Oryza sativa P0452F04.36 – DUF6817 domain-containing protein [A0A0N7KGD5]

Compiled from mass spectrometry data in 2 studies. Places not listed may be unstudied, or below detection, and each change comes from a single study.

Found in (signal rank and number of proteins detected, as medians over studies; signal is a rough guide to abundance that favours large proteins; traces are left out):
* seed  rank 2500 of 6000 (1 study)
* leaf  rank 4100 of 7700 (2 studies, 3200 to 5000)

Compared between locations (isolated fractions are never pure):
* Oryza sativa; seed vs leaf: 2.6x higher (n=3)